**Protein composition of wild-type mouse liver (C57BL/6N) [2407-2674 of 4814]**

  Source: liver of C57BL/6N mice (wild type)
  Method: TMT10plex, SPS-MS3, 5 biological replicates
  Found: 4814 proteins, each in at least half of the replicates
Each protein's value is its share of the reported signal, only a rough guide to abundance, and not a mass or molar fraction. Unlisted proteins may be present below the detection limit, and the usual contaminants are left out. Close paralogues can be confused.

| Gene | Name | Abundance (ppm) |
| --- | --- | --- |
| Rexo4 | RNA exonuclease 4 | 42 |
| Cyp51a1 | Lanosterol 14-alpha demethylase | 42 |
| Ncoa5 | Nuclear receptor coactivator 5 | 42 |
| Pqbp1 | Polyglutamine-binding protein 1 | 42 |
| Coq7 | NADPH-dependent 3-demethoxyubiquinone 3-hydroxylase, mitochondrial | 42 |
| Sqstm1 | Sequestosome-1 | 42 |
| Mvd | Diphosphomevalonate decarboxylase | 42 |
| Rtn4ip1 | NAD(P)H oxidoreductase RTN4IP1, mitochondrial | 41 |
| Surf1 | Surfeit locus protein 1 | 41 |
| Ap2s1 | AP-2 complex subunit sigma | 41 |
| Ankzf1 | tRNA endonuclease ANKZF1 | 41 |
| Ube2i | SUMO-conjugating enzyme UBC9 | 41 |
| Dhrs7b | Dehydrogenase/reductase SDR family member 7B | 41 |
| Shank3 | SH3 and multiple ankyrin repeat domains protein 3 | 41 |
| Ppme1 | Protein phosphatase methylesterase 1 | 41 |
| Csnk2b | Casein kinase II subunit beta | 41 |
| Rbm17 | Splicing factor 45 | 41 |
| Mocs2 | Molybdopterin synthase sulfur carrier subunit | 41 |
| Cask | Peripheral plasma membrane protein CASK | 41 |
| Cdc73 | Parafibromin | 41 |
| Aurkaip1 | Small ribosomal subunit protein mS38 | 41 |
| Kif3b | Kinesin-like protein KIF3B | 41 |
| Fggy | FGGY carbohydrate kinase domain-containing protein | 41 |
| Gid8 | Glucose-induced degradation protein 8 homolog | 41 |
| Stx12 | Syntaxin-12 | 41 |
| Arhgap5 | Rho GTPase-activating protein 5 | 41 |
| Bsdc1 | BSD domain-containing protein 1 | 41 |
| Mycbp | c-Myc-binding protein | 41 |
| Prkaa1 | 5'-AMP-activated protein kinase catalytic subunit alpha-1 | 41 |
| Uap1 | UDP-N-acetylhexosamine pyrophosphorylase | 41 |
| Pcf11 | Pre-mRNA cleavage complex 2 protein Pcf11 | 41 |
| Igf2r | Cation-independent mannose-6-phosphate receptor | 40 |
| Retsat | All-trans-retinol 13,14-reductase | 40 |
| Fis1 | Mitochondrial fission 1 protein | 40 |
| Smim20 | Small integral membrane protein 20 | 40 |
| Ythdf1 | YTH domain-containing family protein 1 | 40 |
| Zfyve19 | Abscission/NoCut checkpoint regulator | 40 |
| Sf3a2 | Splicing factor 3A subunit 2 | 40 |
| Rbm39 | RNA-binding protein 39 | 40 |
| Psmb10 | Proteasome subunit beta type-10 | 40 |
| Gatad2a | Transcriptional repressor p66 alpha | 40 |
| Ddx27 | Probable ATP-dependent RNA helicase DDX27 | 40 |
| Tbc1d15 | TBC1 domain family member 15 | 40 |
| Mid1ip1 | Mid1-interacting protein 1 | 40 |
| Isca2 | Iron-sulfur cluster assembly 2 homolog, mitochondrial | 40 |
| Kpna1 | Importin subunit alpha-5 | 40 |
| Cyp4a10 | Cytochrome P450 4A10 | 40 |
| Prep | Prolyl endopeptidase | 40 |
| Map7d1 | MAP7 domain-containing protein 1 | 40 |
| Sdhd | Succinate dehydrogenase [ubiquinone] cytochrome b small subunit, mitochondrial | 40 |
| Fmr1 | Fragile X messenger ribonucleoprotein 1 | 40 |
| Dtd2 | D-aminoacyl-tRNA deacylase 2 | 40 |
| Ighg3 | Ig gamma-3 chain C region | 40 |
| Psme3ip1 | PSME3-interacting protein | 40 |
| Efl1 | Elongation factor-like GTPase 1 | 40 |
| Acbd6 | Acyl-CoA-binding domain-containing protein 6 | 40 |
| Nipsnap3b | Protein NipSnap homolog 3B | 40 |
| Ngef | Ephexin-1 | 40 |
| Ttc39c | Tetratricopeptide repeat protein 39C | 40 |
| Vta1 | Vacuolar protein sorting-associated protein VTA1 homolog | 40 |
| C9 | Complement component C9 | 40 |
| Zc3h18 | Zinc finger CCCH domain-containing protein 18 | 40 |
| Nck2 | Cytoplasmic protein NCK2 | 39 |
| Gmppa | Mannose-1-phosphate guanylyltransferase regulatory subunit alpha | 39 |
| Proc | Vitamin K-dependent protein C | 39 |
| AI182371 | Expressed sequence AI182371 | 39 |
| Nfic | Nuclear factor 1 C-type | 39 |
| Pmvk | Phosphomevalonate kinase | 39 |
| Upp2 | Uridine phosphorylase 2 | 39 |
| Snap47 | Synaptosomal-associated protein 47 | 39 |
| Cwf19l1 | CWF19-like protein 1 | 39 |
| Atp6v1c1 | V-type proton ATPase subunit C 1 | 39 |
| Reps1 | RalBP1-associated Eps domain-containing protein 1 | 39 |
| Dhrs11 | Dehydrogenase/reductase SDR family member 11 | 39 |
| Ddx41 | Probable ATP-dependent RNA helicase DDX41 | 39 |
| Pkp4 | Plakophilin-4 | 39 |
| Ppp4r1 | Serine/threonine-protein phosphatase 4 regulatory subunit 1 | 39 |
| Lztfl1 | Leucine zipper transcription factor-like protein 1 | 39 |
| Enpp1 | Ectonucleotide pyrophosphatase/phosphodiesterase family member 1 | 39 |
| Prkaa2 | 5'-AMP-activated protein kinase catalytic subunit alpha-2 | 39 |
| Nhsl3 | NHS-like protein 3 | 39 |
| Cpsf7 | Cleavage and polyadenylation specificity factor subunit 7 | 39 |
| Surf6 | Surfeit locus protein 6 | 39 |
| Exosc6 | Exosome complex component MTR3 | 39 |
| Pam16 | Mitochondrial import inner membrane translocase subunit TIM16 | 39 |
| Gbp6 | Guanylate-binding protein 6 | 38 |
| Nop2 | 28S rRNA (cytosine-C(5))-methyltransferase | 38 |
| Scaf11 | SR-related CTD-associated factor 11 | 38 |
| Aamdc | Mth938 domain-containing protein | 38 |
| Aak1 | AP2-associated protein kinase 1 | 38 |
| Szrd1 | SUZ RNA-binding domain-containing | 38 |
| Irf3 | Interferon regulatory factor 3 | 38 |
| Abracl | Costars family protein ABRACL | 38 |
| Cfd | Complement factor D | 38 |
| Arpp19 | cAMP-regulated phosphoprotein 19 | 38 |
| Pi4kb | Phosphatidylinositol 4-kinase beta | 38 |
| Lgals3bp | Galectin-3-binding protein | 38 |
| Exoc4 | Exocyst complex component 4 | 38 |
| Cxadr | Coxsackievirus and adenovirus receptor homolog | 38 |
| Acmsd | 2-amino-3-carboxymuconate-6-semialdehyde decarboxylase | 38 |
| Golim4 | Golgi integral membrane protein 4 | 38 |
| Celf2 | CUGBP, Elav-like family member 2 | 38 |
| C5 | Complement C5 | 38 |
| Mrpl46 | Large ribosomal subunit protein mL46 | 38 |
| Rabgap1 | Rab GTPase-activating protein 1 | 38 |
| Fn3krp | Ketosamine-3-kinase | 38 |
| Nsdhl | Sterol-4-alpha-carboxylate 3-dehydrogenase, decarboxylating | 38 |
| Prune1 | Exopolyphosphatase PRUNE1 | 38 |
| Hsd17b13 | 17-beta-hydroxysteroid dehydrogenase 13 | 38 |
| Dennd5b | DENN domain-containing protein 5B | 38 |
| Htatsf1 | 17S U2 SnRNP complex component HTATSF1 | 38 |
| Fxr2 | RNA-binding protein FXR2 | 38 |
| Lars2 | Probable leucine--tRNA ligase, mitochondrial | 38 |
| Ube3a | Ubiquitin-protein ligase E3A | 38 |
| Necap1 | Adaptin ear-binding coat-associated protein 1 | 38 |
| Taok1 | Serine/threonine-protein kinase TAO1 | 38 |
| Vps28 | Vacuolar protein sorting-associated protein 28 homolog | 38 |
| Lancl1 | Glutathione S-transferase LANCL1 | 38 |
| Gnb2 | Guanine nucleotide-binding protein G(I)/G(S)/G(T) subunit beta-2 | 37 |
| Farp2 | FERM, ARHGEF and pleckstrin domain-containing protein 2 | 37 |
| Cul4b | Cullin-4B | 37 |
| Ldlr | Low-density lipoprotein receptor | 37 |
| Mtif3 | Translation initiation factor IF-3, mitochondrial | 37 |
| Magi3 | Membrane-associated guanylate kinase, WW and PDZ domain-containing protein 3 | 37 |
| Dera | Deoxyribose-phosphate aldolase | 37 |
| Irgq | Immunity-related GTPase family Q protein | 37 |
| Fam234a | Protein FAM234A | 37 |
| Mapk3 | Mitogen-activated protein kinase 3 | 37 |
| Nop14 | Nucleolar protein 14 | 37 |
| Cbr3 | Carbonyl reductase [NADPH] 3 | 37 |
| R3hcc1/Cyp2w1 | R3H and coiled-coil domain-containing protein 1 | 37 |
| Nudt4 | Diphosphoinositol polyphosphate phosphohydrolase 2 | 37 |
| Spryd4 | SPRY domain-containing protein 4 | 37 |
| Faf2 | FAS-associated factor 2 | 37 |
| Isca1 | Iron-sulfur cluster assembly 1 homolog, mitochondrial | 37 |
| Gbf1 | Golgi-specific brefeldin A-resistance guanine nucleotide exchange factor 1 | 37 |
| Chchd1 | Small ribosomal subunit protein mS37 | 37 |
| C6 | Complement component C6 | 37 |
| Txn2 | Thioredoxin, mitochondrial | 37 |
| Dcakd | Dephospho-CoA kinase domain-containing protein | 37 |
| Maoa | Amine oxidase [flavin-containing] A | 37 |
| Znf622 | Cytoplasmic 60S subunit biogenesis factor ZNF622 | 37 |
| Arhgef18 | Rho guanine nucleotide exchange factor 18 | 37 |
| Cnot1 | CCR4-NOT transcription complex subunit 1 | 37 |
| Eif2b5 | Translation initiation factor eIF2B subunit epsilon | 37 |
| Ptpn12 | Tyrosine-protein phosphatase non-receptor type 12 | 37 |
| Phlda1 | Pleckstrin homology-like domain family A member 1 | 37 |
| Reps2 | RalBP1-associated Eps domain-containing protein 2 | 37 |
| Cdkn2c | Cyclin-dependent kinase 4 inhibitor C | 37 |
| Tmx3 | Protein disulfide-isomerase TMX3 | 37 |
| Sap30bp | SAP30-binding protein | 37 |
| Rnaset2b/Rnaset2a | Ribonuclease T2-B | 37 |
| Tsc22d1 | TSC22 domain family protein 1 | 36 |
| Diaph2 | Protein diaphanous homolog 2 | 36 |
| Abhd12 | Lysophosphatidylserine lipase ABHD12 | 36 |
| Stam | Signal transducing adapter molecule 1 | 36 |
| Dpm1 | Dolichol-phosphate mannosyltransferase subunit 1 | 36 |
| Dhx30 | ATP-dependent RNA helicase DHX30 | 36 |
| Commd5 | COMM domain-containing protein 5 | 36 |
| Chchd2 | Coiled-coil-helix-coiled-coil-helix domain-containing protein 2 | 36 |
| Gpkow | G-patch domain and KOW motifs-containing protein | 36 |
| Hsd3b5 | NADPH-dependent 3-keto-steroid reductase Hsd3b5 | 36 |
| Dnttip2 | Deoxynucleotidyltransferase terminal-interacting protein 2 | 36 |
| Afg3l1 | Mitochondrial inner membrane m-AAA protease component AFG3L1 | 36 |
| Cdkn1b | Cyclin-dependent kinase inhibitor 1B | 36 |
| Dus3l | tRNA-dihydrouridine(47) synthase [NAD(P)(+)]-like | 36 |
| Cobl | Protein cordon-bleu | 36 |
| Snx7 | Sorting nexin-7 | 36 |
| Nptn | Neuroplastin | 36 |
| Fbrsl1 | Fibrosin-like 1 | 36 |
| Ccdc12 | Coiled-coil domain-containing protein 12 | 36 |
| Tfip11 | Tuftelin-interacting protein 11 | 36 |
| Sco1 | Protein SCO1 homolog, mitochondrial | 36 |
| Naa10 | N-alpha-acetyltransferase 10 | 36 |
| Mrpl27 | Large ribosomal subunit protein bL27m | 36 |
| Tbc1d8b | TBC1 domain family member 8B | 36 |
| Arpc1a | Actin-related protein 2/3 complex subunit 1A | 35 |
| Stard4 | StAR-related lipid transfer protein 4 | 35 |
| Pkn2 | Serine/threonine-protein kinase N2 | 35 |
| Helz2 | 3'-5' exoribonuclease HELZ2 | 35 |
| Maged1 | Melanoma-associated antigen D1 | 35 |
| Ppp3ca | Protein phosphatase 3 catalytic subunit alpha | 35 |
| Ccm2 | Cerebral cavernous malformations protein 2 homolog | 35 |
| Thtpa | Thiamine-triphosphatase | 35 |
| Fads1 | Acyl-CoA (8-3)-desaturase | 35 |
| Gyg1 | Glycogenin-1 | 35 |
| Nisch | Nischarin | 35 |
| Nadk | NAD kinase | 35 |
| Camsap3 | Calmodulin-regulated spectrin-associated protein 3 | 35 |
| F10 | Coagulation factor X | 35 |
| Rab2a | Ras-related protein Rab-2A | 35 |
| Bst2 | Bone marrow stromal antigen 2 | 35 |
| Ctnnbl1 | Beta-catenin-like protein 1 | 35 |
| Psmb6 | Proteasome subunit beta type-6 | 35 |
| Dpp7 | Dipeptidyl peptidase 2 | 35 |
| Gba1 | Lysosomal acid glucosylceramidase | 35 |
| Cryzl2 | Quinone oxidoreductase-like protein 2 | 35 |
| Ppp2cb | Serine/threonine-protein phosphatase 2A catalytic subunit beta isoform | 35 |
| Mrpl22 | Large ribosomal subunit protein uL22m | 35 |
| Plin5 | Perilipin-5 | 35 |
| Ythdf3 | YTH domain-containing family protein 3 | 35 |
| Tsfm | Elongation factor Ts, mitochondrial | 35 |
| Hspa13 | Heat shock 70 kDa protein 13 | 35 |
| Epb41l5 | Band 4.1-like protein 5 | 34 |
| Ibtk | Inhibitor of Bruton tyrosine kinase | 34 |
| Xrn1 | 5'-3' exoribonuclease 1 | 34 |
| Rsu1 | Ras suppressor protein 1 | 34 |
| Ubqln2 | Ubiquilin-2 | 34 |
| Uba5 | Ubiquitin-like modifier-activating enzyme 5 | 34 |
| Foxk1 | Forkhead box protein K1 | 34 |
| Ap1m1 | AP-1 complex subunit mu-1 | 34 |
| Rnf40 | E3 ubiquitin-protein ligase BRE1B | 34 |
| Ube2d3 | Ubiquitin-conjugating enzyme E2 D3 | 34 |
| Elac2 | Zinc phosphodiesterase ELAC protein 2 | 34 |
| Ergic1 | Endoplasmic reticulum-Golgi intermediate compartment protein 1 | 34 |
| Otud7b | OTU domain-containing protein 7B | 34 |
| Mocs3 | Adenylyltransferase and sulfurtransferase MOCS3 | 34 |
| Carhsp1 | Calcium-regulated heat stable protein 1 | 34 |
| Ndufaf3 | NADH dehydrogenase [ubiquinone] 1 alpha subcomplex assembly factor 3 | 34 |
| Nrbf2 | Nuclear receptor-binding factor 2 | 34 |
| Fhit | Bis(5'-adenosyl)-triphosphatase | 34 |
| Mocos | Molybdenum cofactor sulfurase | 34 |
| Dusp3 | Dual specificity protein phosphatase 3 | 34 |
| Hexa | Beta-hexosaminidase subunit alpha | 34 |
| Chac2 | Putative glutathione-specific gamma-glutamylcyclotransferase 2 | 34 |
| Angptl3 | Angiopoietin-related protein 3 | 34 |
| Stab1 | Stabilin-1 | 34 |
| Osbpl11 | Oxysterol-binding protein-related protein 11 | 34 |
| Clasp2 | CLIP-associating protein 2 | 34 |
| Ighg2c | Ig gamma-2A chain C region secreted form | 34 |
| Thoc7 | THO complex subunit 7 homolog | 34 |
| Mrpl53 | Large ribosomal subunit protein mL53 | 34 |
| Galns | N-acetylgalactosamine-6-sulfatase | 34 |
| Copz1 | Coatomer subunit zeta-1 | 34 |
| Nat2 | Arylamine N-acetyltransferase 2 | 34 |
| Pdcd6 | Programmed cell death protein 6 | 34 |
| Sh3d19 | SH3 domain-containing protein 19 | 33 |
| Snx27 | Sorting nexin-27 | 33 |
| Ptcd3 | Small ribosomal subunit protein mS39 | 33 |
| Q9CRC3 | UPF0235 protein C15orf40 homolog | 33 |
| Cmpk2 | UMP-CMP kinase 2, mitochondrial | 33 |
| Nup35 | Nucleoporin NUP35 | 33 |
| Daam1 | Disheveled-associated activator of morphogenesis 1 | 33 |
| Ncor2 | Nuclear receptor corepressor 2 | 33 |
| Vps26b | Vacuolar protein sorting-associated protein 26B | 33 |
| Ahsa2 | Activator of 90 kDa heat shock protein ATPase homolog 2 | 33 |
| Mfap1b/Mfap1a | Microfibrillar-associated protein 1B | 33 |
| Brk1 | Protein BRICK1 | 33 |
| Skic2 | Superkiller complex protein 2 | 33 |
| Nup58 | Nucleoporin p58/p45 | 33 |
| Rdh16f2 | Cis-retinol/3alpha hydroxysterol short-chain dehydrogenase-like protein | 33 |
| S100a8 | Protein S100-A8 | 33 |
| Ankfy1 | Rabankyrin-5 | 33 |
| Ubxn7 | UBX domain-containing protein 7 | 33 |
| Rab10 | Ras-related protein Rab-10 | 33 |
| Tma7 | Translation machinery-associated protein 7 | 33 |
| Bles03 | UPF0696 protein C11orf68 homolog | 33 |
| Rbpms2 | RNA-binding protein with multiple splicing 2 | 33 |
| Caskin2 | Caskin-2 | 33 |
| Dnajc1 | DnaJ homolog subfamily C member 1 | 33 |
| Emc10 | ER membrane protein complex subunit 10 | 33 |
| Mbd2 | Methyl-CpG-binding domain protein 2 | 33 |
| Eny2 | Transcription and mRNA export factor ENY2 | 33 |
| Rab11fip1 | Rab11 family-interacting protein 1 | 33 |
| Fkbp11 | Peptidyl-prolyl cis-trans isomerase FKBP11 | 33 |
| Pde4dip | Myomegalin | 33 |
| Arvcf | Splicing regulator ARVCF | 33 |
| Rrs1 | Ribosome biogenesis regulatory protein homolog | 32 |